# Protease (MSMEG_4296), Mycolicibacterium smegmatis

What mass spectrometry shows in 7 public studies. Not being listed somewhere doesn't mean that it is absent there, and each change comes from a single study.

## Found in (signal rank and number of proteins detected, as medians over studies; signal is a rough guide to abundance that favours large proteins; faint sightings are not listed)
- cultured cells — rank 1200 of 2800 (7 studies, 640 to 1500)

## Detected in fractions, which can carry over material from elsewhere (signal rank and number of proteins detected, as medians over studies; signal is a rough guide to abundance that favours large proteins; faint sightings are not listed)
- cultured cells, ribosomes — rank 460 of 3100 (1 study)

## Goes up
- zinc-limited vs zinc-replete medium, in Mycolicibacterium smegmatis mc2155 wild-type cultures: 3.9x (n=3)